== Protein abundance in vehicle-treated human Ramos B-lymphoma cells (rows 1–278 of 4173) ==

Ramos is a human Burkitt lymphoma B-cell line that expresses Bruton's tyrosine kinase (BTK) and is widely used to study B-cell receptor signalling. These cells were exposed to DMSO alone for 24 hours as the vehicle control for a BTK-degrader experiment, then lysed whole for label-free proteomics.

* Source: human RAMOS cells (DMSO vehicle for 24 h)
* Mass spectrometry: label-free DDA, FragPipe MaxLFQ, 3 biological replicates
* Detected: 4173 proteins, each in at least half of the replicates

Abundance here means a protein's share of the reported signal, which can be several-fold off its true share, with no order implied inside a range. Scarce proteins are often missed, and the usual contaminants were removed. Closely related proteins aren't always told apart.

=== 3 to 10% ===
* ACTB
* H2AC4
* H2BC12
* H3C1
* H4C1

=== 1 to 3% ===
* EEF1A1
* GAPDH

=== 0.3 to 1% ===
* ENO1
* GSTP1
* H1-4
* H1-5
* H2BC11
* HNRNPA1
* HNRNPA2B1
* HSP90AB1
* HSPA8
* LCP1
* LDHA
* NME1
* NPM1
* PFN1
* PKM
* PPIA
* RAN
* RPLP2
* RPS27A
* TUBA1C
* TUBA4A
* TUBB
* YWHAQ

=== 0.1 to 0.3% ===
* ABRACL
* AHCY
* ALDOA
* ANP32B
* ARHGDIA
* ASNS
* ATAD3A
* ATP5F1A
* ATP5F1B
* CALM1
* CALR
* CFL1
* CORO1A
* DBI
* DDX5
* EEF2
* EIF4A1
* EIF5A
* ERH
* EZR
* FAU
* FDPS
* H2AC11
* H2AZ1
* HMGA1
* HMGB1
* HMGB2
* HNRNPA3
* HNRNPC
* HNRNPD
* HNRNPK
* HNRNPM
* HNRNPU
* HSP90AA1
* HSP90B1
* HSPA5
* HSPA9
* HSPD1
* HSPE1
* LDHB
* MDH2
* MIF
* MRTO4
* NCL
* PA2G4
* PCBP1
* PGAM1
* PGK1
* PHGDH
* PPIB
* PRDX1
* PSAT1
* RACK1
* RPL10A
* RPL11
* RPL12
* RPL13
* RPL14
* RPL15
* RPL17
* RPL21
* RPL22
* RPL23
* RPL23A
* RPL24
* RPL27
* RPL27A
* RPL3
* RPL31
* RPL34
* RPL36
* RPL38
* RPL4
* RPL5
* RPL6
* RPL7
* RPL7A
* RPL8
* RPS10
* RPS13
* RPS15A
* RPS16
* RPS18
* RPS19
* RPS2
* RPS20
* RPS25
* RPS3
* RPS3A
* RPS4X
* RPS6
* RPS7
* RPS8
* RPS9
* RPSA
* SET
* SFPQ
* SLC25A5
* SND1
* TPI1
* TRIP11
* UCHL1
* XRCC5
* XRCC6

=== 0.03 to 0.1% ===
* ABCF1
* ACLY
* ACTR3
* ANP32A
* ARF1
* ARHGDIB
* ARPC1B
* ATP5PB
* ATP5PO
* BTF3
* BZW2
* CANX
* CAPZA1
* CCT2
* CCT3
* CCT4
* CCT6A
* CCT7
* CCT8
* CD38
* CLIC1
* CLTC
* COX4I1
* CYCS
* DARS1
* DDX21
* DDX39A
* DHX9
* DYNC1H1
* DYRK1A
* EBP
* EEF1B2
* EEF1D
* EEF1G
* FABP5
* FASN
* FBL
* FUS
* GARS1
* GDI2
* GOT2
* GPI
* HNRNPA0
* HNRNPF
* HNRNPH1
* HNRNPL
* ILF2
* ILF3
* IQGAP1
* KHDRBS1
* KPNB1
* LBR
* LRRC59
* MAPRE1
* MATR3
* MDH1
* MYH9
* MYL6
* NACA
* NAP1L1
* NASP
* NME2
* NONO
* P4HB
* PABPC1
* PAICS
* PARK7
* PARP1
* PCBP2
* PCNA
* PDIA3
* PDIA4
* PPA1
* PRDX2
* PRKDC
* PSMA6
* PSMA7
* PSMB1
* PSME2
* PTBP1
* PTGES3
* RAB11A
* RALY
* RAP1A
* RBMX
* RPL10
* RPL13A
* RPL18
* RPL19
* RPL26
* RPL28
* RPL30
* RPL32
* RPL35A
* RPL9
* RPLP0
* RPS11
* RPS12
* RPS17
* RPS21
* RPS24
* RPS28
* RPS5
* SARS1
* SERBP1
* SHMT2
* SLC3A2
* SMC4
* SNRPA
* SNRPD1
* SNRPD3
* SRSF1
* SRSF2
* SRSF3
* SRSF6
* SRSF7
* SSR1
* STMN1
* SUGT1
* SYNCRIP
* TCL1A
* TCP1
* TFRC
* TKT
* TMPO
* TOP1
* TPM3
* TPM4
* TPT1
* TUBB4B
* TUFM
* TXN
* U2AF2
* UBA1
* UBE2L3
* UBE2N
* VDAC1
* VDAC2
* WARS1
* YBX1
* YWHAB
* YWHAE
* YWHAG
* YWHAZ

Core histones, cytoplasmic actin, GAPDH and elongation factor 1-alpha lead the list, as expected for a rapidly dividing lymphoid cell with little cytoplasm. Leukocyte-specific proteins such as plastin-2 (LCP1) and the phosphatase SHIP1 (INPP5D) reflect the line's blood-cell origin.